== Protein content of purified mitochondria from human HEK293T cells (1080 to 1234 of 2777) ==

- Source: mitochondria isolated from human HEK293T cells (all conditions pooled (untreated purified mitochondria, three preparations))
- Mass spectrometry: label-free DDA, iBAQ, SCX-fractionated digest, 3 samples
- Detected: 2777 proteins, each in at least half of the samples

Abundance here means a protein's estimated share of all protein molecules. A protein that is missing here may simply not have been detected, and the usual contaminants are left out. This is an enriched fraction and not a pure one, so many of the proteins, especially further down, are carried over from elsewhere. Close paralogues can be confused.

1080. PNP, Purine nucleoside phosphorylase [P00491]	84 ppm, annotated in: cytoplasm
1081. CSNK2B, Casein kinase II subunit beta [P67870]	84 ppm, annotated in: nucleus
1082. ATP2A2, Sarcoplasmic/endoplasmic reticulum calcium ATPase 2 [P16615]	84 ppm, annotated in: endoplasmic reticulum and sarcoplasmic reticulum membrane
1083. SND1, Staphylococcal nuclease domain-containing protein 1 [Q7KZF4]	83 ppm, annotated in: cytoplasm and nucleus
1084. MCUR1, Mitochondrial calcium uniporter regulator 1 [Q96AQ8]	83 ppm, annotated in: mitochondrion
1085. MMGT1, ER membrane protein complex subunit 5 [Q8N4V1]	83 ppm, seen in 2 of 3, annotated in: endoplasmic reticulum and Golgi
1086. NHERF1, Na(+)/H(+) exchange regulatory cofactor NHE-RF1 [O14745]	83 ppm, annotated in: cytoplasm and apical cell membrane
1087. TRUB2, Pseudouridylate synthase TRUB2, mitochondrial [O95900]	83 ppm, annotated in: mitochondrion
1088. RAD23B, UV excision repair protein RAD23 homolog B [P54727]	82 ppm, annotated in: nucleus and cytoplasm
1089. JPT1, Jupiter microtubule associated homolog 1 [Q9UK76]	82 ppm, annotated in: nucleus and cytoplasm
1090. PREPL, Prolyl endopeptidase-like [Q4J6C6]	82 ppm, annotated in: cytoplasm and cytosol
1091. MTERF4, Transcription termination factor 4, mitochondrial [Q7Z6M4]	82 ppm, annotated in: mitochondrion
1092. RARS1, Arginine--tRNA ligase, cytoplasmic [P54136]	82 ppm, annotated in: cytoplasm and cytosol
1093. DTD1, D-aminoacyl-tRNA deacylase 1 [Q8TEA8]	82 ppm, annotated in: nucleus and cytoplasm
1094. SIRT3, NAD-dependent protein deacetylase sirtuin-3, mitochondrial [Q9NTG7]	81 ppm, annotated in: mitochondrion
1095. NAP1L4, Nucleosome assembly protein 1-like 4 [Q99733]	81 ppm, annotated in: nucleus and cytoplasm
1096. ECHDC1, Ethylmalonyl-CoA decarboxylase [Q9NTX5]	81 ppm, annotated in: cytoplasm and cytosol
1097. RPS15, Small ribosomal subunit protein uS19 [P62841]	81 ppm, seen in 2 of 3, annotated in: cytoplasm
1098. XRCC6, X-ray repair cross-complementing protein 6 [P12956]	80 ppm, annotated in: nucleus and chromosome
1099. ACP2, Lysosomal acid phosphatase [P11117]	80 ppm, annotated in: lysosome
1100. SYNCRIP, Heterogeneous nuclear ribonucleoprotein Q [O60506]	79 ppm, annotated in: cytoplasm and microsome
1101. TMEM106B, Transmembrane protein 106B [Q9NUM4]	79 ppm, annotated in: late endosome membrane and lysosome
1102. EXOG, Nuclease EXOG, mitochondrial [Q9Y2C4]	79 ppm, annotated in: mitochondrion
1103. PDAP1, 28 kDa heat- and acid-stable phosphoprotein [Q13442]	79 ppm
1104. LIPT2, Octanoyl-[acyl-carrier-protein]:protein N-octanoyltransferase LIPT2, mitochondrial [A6NK58]	79 ppm, annotated in: mitochondrion
1105. RAB24, Ras-related protein Rab-24 [Q969Q5]	79 ppm, annotated in: cytoplasm and cytosol
1106. GTPBP8, GTP-binding protein 8 [Q8N3Z3]	78 ppm
1107. CTNNB1, Catenin beta-1 [P35222]	78 ppm, annotated in: cytoplasm and nucleus
1108. ANP32A, Acidic leucine-rich nuclear phosphoprotein 32 family member A [P39687]	78 ppm, annotated in: nucleus and cytoplasm
1109. SCARB1, Scavenger receptor class B member 1 [Q8WTV0]	78 ppm, annotated in: cell membrane and membrane
1110. ATP6V0D1, V-type proton ATPase subunit d 1 [P61421]	78 ppm, annotated in: membrane and lysosome
1111. VWA8, von Willebrand factor A domain-containing protein 8 [A3KMH1]	78 ppm, annotated in: mitochondrion and peroxisome
1112. ALDH4A1, Delta-1-pyrroline-5-carboxylate dehydrogenase, mitochondrial [P30038]	78 ppm, annotated in: mitochondrion
1113. EML4, Echinoderm microtubule-associated protein-like 4 [Q9HC35]	78 ppm, annotated in: cytoplasm and cytoskeleton
1114. HACD3, Very-long-chain (3R)-3-hydroxyacyl-CoA dehydratase 3 [Q9P035]	78 ppm, annotated in: endoplasmic reticulum
1115. POLG, DNA polymerase subunit gamma-1 [P54098]	77 ppm, annotated in: mitochondrion
1116. FSCN1, Fascin [Q16658]	77 ppm, annotated in: cytoplasm and cytosol
1117. OSGEPL1, tRNA N6-adenosine threonylcarbamoyltransferase, mitochondrial [Q9H4B0]	77 ppm, annotated in: mitochondrion
1118. DNLZ, DNL-type zinc finger protein [Q5SXM8]	77 ppm, annotated in: mitochondrion
1119. CALU, Calumenin [O43852]	76 ppm, annotated in: endoplasmic reticulum and Golgi
1120. ACTR1A, Alpha-centractin [P61163]	76 ppm, annotated in: cytoplasm and cytoskeleton
1121. HNRNPH1, Heterogeneous nuclear ribonucleoprotein H [P31943]	76 ppm, annotated in: nucleus and nucleoplasm
1122. PARP1, Poly [ADP-ribose] polymerase 1 [P09874]	76 ppm, annotated in: chromosome and nucleus
1123. PRCP, Lysosomal Pro-X carboxypeptidase [P42785]	76 ppm, annotated in: lysosome
1124. PDK2, [Pyruvate dehydrogenase (acetyl-transferring)] kinase isozyme 2, mitochondrial [Q15119]	76 ppm, annotated in: mitochondrion
1125. PDCD6IP, Programmed cell death 6-interacting protein [Q8WUM4]	75 ppm, annotated in: cytoplasm and cytosol
1126. EPB41L3, Band 4.1-like protein 3 [Q9Y2J2]	75 ppm, annotated in: cytoplasm and cytoskeleton
1127. CTNND1, Catenin delta-1 [O60716]	75 ppm, annotated in: cell junction and adherens junction
1128. MTRF1L, Peptide chain release factor 1-like, mitochondrial [Q9UGC7]	75 ppm, annotated in: mitochondrion
1129. ACP1, Low molecular weight phosphotyrosine protein phosphatase [P24666]	75 ppm, annotated in: cytoplasm
1130. PSMB3, Proteasome subunit beta type-3 [P49720]	75 ppm, annotated in: cytoplasm and nucleus
1131. TRUB1, Pseudouridylate synthase TRUB1 [Q8WWH5]	75 ppm, annotated in: nucleus and cytoplasm
1132. TLN1, Talin-1 [Q9Y490]	75 ppm, annotated in: cell projection and ruffle membrane
1133. PAFAH1B2, Platelet-activating factor acetylhydrolase IB subunit alpha2 [P68402]	75 ppm, annotated in: cytoplasm
1134. UQCC5, Ubiquinol-cytochrome c reductase complex assembly factor 5 [Q8WVI0]	75 ppm, seen in 2 of 3, annotated in: mitochondrion
1135. LETMD1, LETM1 domain-containing protein 1 [Q6P1Q0]	75 ppm, annotated in: mitochondrion and nucleus
1136. SPTBN1, Spectrin beta chain, non-erythrocytic 1 [Q01082]	74 ppm, annotated in: cytoplasm and cytoskeleton
1137. TFG, Protein TFG [Q92734]	74 ppm, annotated in: endoplasmic reticulum
1138. RAP2B, Ras-related protein Rap-2b [P61225]	74 ppm, annotated in: recycling endosome membrane
1139. CMC4, Cx9C motif-containing protein 4 [P56277]	74 ppm, annotated in: mitochondrion
1140. ARMC1, Armadillo repeat-containing protein 1 [Q9NVT9]	73 ppm, annotated in: cytoplasm and mitochondrion
1141. TARS1, Threonine--tRNA ligase 1, cytoplasmic [P26639]	73 ppm, annotated in: cytoplasm
1142. UFM1, Ubiquitin-fold modifier 1 [P61960]	73 ppm, seen in 2 of 3, annotated in: nucleus and cytoplasm
1143. NUDT5, ADP-sugar pyrophosphatase [Q9UKK9]	73 ppm, annotated in: nucleus
1144. ABRACL, Costars family protein ABRACL [Q9P1F3]	73 ppm, seen in 2 of 3
1145. SKP1, S-phase kinase-associated protein 1 [P63208]	73 ppm
1146. NCSTN, Nicastrin [Q92542]	73 ppm, annotated in: membrane and cytoplasmic vesicle membrane
1147. METTL17, Ribosome assembly protein METTL17, mitochondrial [Q9H7H0]	72 ppm, annotated in: mitochondrion
1148. CTPS1, CTP synthase 1 [P17812]	72 ppm, annotated in: cytoplasm and cytosol
1149. UMPS, Uridine 5'-monophosphate synthase [P11172]	72 ppm
1150. PSMB7, Proteasome subunit beta type-7 [Q99436]	72 ppm, annotated in: cytoplasm and nucleus
1151. SYAP1, Synapse-associated protein 1 [Q96A49]	72 ppm, annotated in: cytoplasm and perinuclear region
1152. ETFRF1, Electron transfer flavoprotein regulatory factor 1 [Q6IPR1]	72 ppm, annotated in: mitochondrion
1153. C15orf40, UPF0235 protein C15orf40 [Q8WUR7]	72 ppm
1154. BOLA2, BolA-like protein 2 [Q9H3K6]	72 ppm, seen in 2 of 3, annotated in: cytoplasm and nucleus
1155. TRMU, Mitochondrial tRNA-specific 2-thiouridylase 1 [O75648]	71 ppm, annotated in: mitochondrion
1156. MARCHF5, E3 ubiquitin-protein ligase MARCHF5 [Q9NX47]	71 ppm, annotated in: mitochondrion and endoplasmic reticulum
1157. CDKN2A/CDKN2B, Cyclin-dependent kinase inhibitor 2A [P42771]	71 ppm, annotated in: cytoplasm and nucleus
1158. STK26, Serine/threonine-protein kinase 26 [Q9P289]	71 ppm, annotated in: cytoplasm and Golgi
1159. OXNAD1, Oxidoreductase NAD-binding domain-containing protein 1 [Q96HP4]	70 ppm
1160. PSMD11, 26S proteasome non-ATPase regulatory subunit 11 [O00231]	70 ppm, annotated in: nucleus and cytoplasm
1161. GNG7, Guanine nucleotide-binding protein G(I)/G(S)/G(O) subunit gamma-7 [O60262]	69 ppm, annotated in: cell membrane
1162. PTRHD1, Putative peptidyl-tRNA hydrolase PTRHD1 [Q6GMV3]	69 ppm
1163. RTN3, Reticulon-3 [O95197]	69 ppm, seen in 2 of 3, annotated in: endoplasmic reticulum and Golgi
1164. VCL, Vinculin [P18206]	69 ppm, annotated in: cell membrane and cell junction
1165. BTF3L4, Transcription factor BTF3 homolog 4 [Q96K17]	69 ppm
1166. S100A11, Protein S100-A11 [P31949]	69 ppm, annotated in: cytoplasm and nucleus
1167. ELOB, Elongin-B [Q15370]	69 ppm, annotated in: nucleus
1168. RANGAP1, Ran GTPase-activating protein 1 [P46060]	69 ppm, annotated in: cytoplasm and nucleus
1169. ADH5, Alcohol dehydrogenase class-3 [P11766]	69 ppm, annotated in: cytoplasm
1170. PCNA, Proliferating cell nuclear antigen [P12004]	68 ppm, annotated in: nucleus
1171. CPNE3, Copine-3 [O75131]	68 ppm, annotated in: nucleus and cytoplasm
1172. MTARC1, Mitochondrial amidoxime-reducing component 1 [Q5VT66]	68 ppm, annotated in: mitochondrion and membrane
1173. PSMB1, Proteasome subunit beta type-1 [P20618]	68 ppm, annotated in: cytoplasm and nucleus
1174. AIMP1, Aminoacyl tRNA synthase complex-interacting multifunctional protein 1 [Q12904]	68 ppm, annotated in: nucleus and cytoplasm
1175. PISD, Phosphatidylserine decarboxylase proenzyme, mitochondrial [Q9UG56]	67 ppm, annotated in: mitochondrion and cytoplasm
1176. RCN2, Reticulocalbin-2 [Q14257]	67 ppm, annotated in: endoplasmic reticulum
1177. CD47, Leukocyte surface antigen CD47 [Q08722]	67 ppm, annotated in: cell membrane
1178. ETF1, Eukaryotic peptide chain release factor subunit 1 [P62495]	67 ppm, annotated in: cytoplasm
1179. RRAS2, Ras-related protein R-Ras2 [P62070]	67 ppm, annotated in: cell membrane and Golgi
1180. TFRC, Transferrin receptor protein 1 [P02786]	67 ppm, annotated in: cell membrane and melanosome
1181. MRPL35, Large ribosomal subunit protein bL35m [Q9NZE8]	66 ppm, annotated in: mitochondrion
1182. ENSA, Alpha-endosulfine [O43768]	66 ppm, annotated in: cytoplasm
1183. DCTN2, Dynactin subunit 2 [Q13561]	66 ppm, annotated in: cytoplasm and cytoskeleton
1184. DBNL, Drebrin-like protein [Q9UJU6]	66 ppm, annotated in: cytoplasm and cytoskeleton
1185. CD63, CD63 antigen [P08962]	66 ppm, seen in 2 of 3, annotated in: cell membrane and lysosome
1186. RCN1, Reticulocalbin-1 [Q15293]	66 ppm, annotated in: endoplasmic reticulum
1187. LACTB, Serine beta-lactamase-like protein LACTB, mitochondrial [P83111]	65 ppm, annotated in: mitochondrion
1188. EIF3G, Eukaryotic translation initiation factor 3 subunit G [O75821]	65 ppm, annotated in: cytoplasm and nucleus
1189. NSUN2, RNA cytosine C(5)-methyltransferase NSUN2 [Q08J23]	65 ppm, annotated in: nucleus and nucleolus
1190. MAVS, Mitochondrial antiviral-signaling protein [Q7Z434]	65 ppm, annotated in: mitochondrion and peroxisome
1191. MANF, Mesencephalic astrocyte-derived neurotrophic factor [P55145]	65 ppm, annotated in: secreted and endoplasmic reticulum
1192. EIF3F, Eukaryotic translation initiation factor 3 subunit F [O00303]	64 ppm, annotated in: cytoplasm
1193. EXD2, Exonuclease 3'-5' domain-containing protein 2 [Q9NVH0]	64 ppm, annotated in: mitochondrion and nucleus
1194. CHCHD7, Coiled-coil-helix-coiled-coil-helix domain-containing protein 7 [Q9BUK0]	64 ppm, seen in 2 of 3, annotated in: mitochondrion
1195. MGARP, Protein MGARP [Q8TDB4]	64 ppm, annotated in: mitochondrion
1196. STX4, Syntaxin-4 [Q12846]	64 ppm, annotated in: cell membrane and cell projection
1197. PRKAR2A, cAMP-dependent protein kinase type II-alpha regulatory subunit [P13861]	64 ppm, annotated in: cytoplasm and cell membrane
1198. RBX1, E3 ubiquitin-protein ligase RBX1 [P62877]	64 ppm, seen in 2 of 3, annotated in: cytoplasm and nucleus
1199. ITPA, Inosine triphosphate pyrophosphatase [Q9BY32]	64 ppm, annotated in: cytoplasm
1200. HYOU1, Hypoxia up-regulated protein 1 [Q9Y4L1]	64 ppm, annotated in: endoplasmic reticulum
1201. PRMT5, Protein arginine N-methyltransferase 5 [O14744]	64 ppm, annotated in: cytoplasm and nucleus
1202. PPP1CC, Serine/threonine-protein phosphatase PP1-gamma catalytic subunit [P36873]	63 ppm, seen in 2 of 3, annotated in: cytoplasm and nucleus
1203. PSMA1, Proteasome subunit alpha type-1 [P25786]	63 ppm, annotated in: cytoplasm and nucleus
1204. UCHL3, Ubiquitin carboxyl-terminal hydrolase isozyme L3 [P15374]	63 ppm, annotated in: cytoplasm
1205. PPP2CA/PPP2CB, Serine/threonine-protein phosphatase 2A catalytic subunit alpha isoform [P67775]	63 ppm, annotated in: cytoplasm and nucleus
1206. LIPA, Lysosomal acid lipase/cholesteryl ester hydrolase [P38571]	63 ppm, annotated in: lysosome
1207. TMEM256, Transmembrane protein 256 [Q8N2U0]	63 ppm, seen in 2 of 3, annotated in: membrane
1208. RBFA, Putative ribosome-binding factor A, mitochondrial [Q8N0V3]	63 ppm, annotated in: mitochondrion
1209. EIF2S1, Eukaryotic translation initiation factor 2 subunit 1 [P05198]	63 ppm, annotated in: cytoplasm and stress granule
1210. RPS29, Small ribosomal subunit protein uS14 [P62273]	63 ppm, seen in 2 of 3, annotated in: cytoplasm and cytosol
1211. APEX1, DNA repair nuclease/redox regulator APEX1 [P27695]	63 ppm, annotated in: nucleus and nucleolus
1212. DHRS2, Dehydrogenase/reductase SDR family member 2, mitochondrial [Q13268]	63 ppm, annotated in: mitochondrion and nucleus
1213. ACSL4, Long-chain-fatty-acid--CoA ligase 4 [O60488]	63 ppm, annotated in: mitochondrion and peroxisome
1214. TMEM263, Transmembrane protein 263 [Q8WUH6]	62 ppm, annotated in: membrane
1215. FUNDC1, FUN14 domain-containing protein 1 [Q8IVP5]	62 ppm, annotated in: mitochondrion
1216. SEPTIN9, Septin-9 [Q9UHD8]	62 ppm, annotated in: cytoplasm and cytoskeleton
1217. CAPRIN1, Caprin-1 [Q14444]	62 ppm, annotated in: cytoplasm and cytoplasmic ribonucleoprotein granule
1218. PITPNB, Phosphatidylinositol transfer protein beta isoform [P48739]	62 ppm, annotated in: Golgi and endoplasmic reticulum
1219. SUGT1, Protein SGT1 homolog [Q9Y2Z0]	62 ppm, annotated in: cytoplasm and nucleus
1220. AKAP1, A-kinase anchor protein 1, mitochondrial [Q92667]	62 ppm, annotated in: mitochondrion
1221. TMED2, Transmembrane emp24 domain-containing protein 2 [Q15363]	62 ppm, annotated in: cytoplasmic vesicle membrane and cytoplasmic vesicle
1222. FHL1, Four and a half LIM domains protein 1 [Q13642]	62 ppm, annotated in: cytoplasm and nucleus
1223. OTUB1, Ubiquitin thioesterase OTUB1 [Q96FW1]	61 ppm, annotated in: cytoplasm
1224. TAB2, TGF-beta-activated kinase 1 and MAP3K7-binding protein 2 [Q9NYJ8]	61 ppm, seen in 2 of 3, annotated in: membrane and endosome membrane
1225. NEDD8, Ubiquitin-like protein NEDD8 [Q15843]	61 ppm, seen in 2 of 3, annotated in: nucleus
1226. ANXA11, Annexin A11 [P50995]	60 ppm, annotated in: cytoplasm and melanosome
1227. ARPC2, Actin-related protein 2/3 complex subunit 2 [O15144]	60 ppm, annotated in: cytoplasm and cytoskeleton
1228. COMTD1, Catechol O-methyltransferase domain-containing protein 1 [Q86VU5]	60 ppm, annotated in: membrane
1229. HDDC2, 5'-deoxynucleotidase HDDC2 [Q7Z4H3]	60 ppm
1230. PSMC3, 26S proteasome regulatory subunit 6A [P17980]	60 ppm, annotated in: cytoplasm and nucleus
1231. PTGR3, Prostaglandin reductase 3 [Q8N4Q0]	60 ppm, annotated in: peroxisome
1232. TMED10, Transmembrane emp24 domain-containing protein 10 [P49755]	60 ppm, seen in 2 of 3, annotated in: endoplasmic reticulum and Golgi
1233. UBE2D2/UBE2D3, Ubiquitin-conjugating enzyme E2 D2 [P62837]	60 ppm, seen in 2 of 3
1234. STX12, Syntaxin-12 [Q86Y82]	60 ppm, annotated in: endosome membrane and Golgi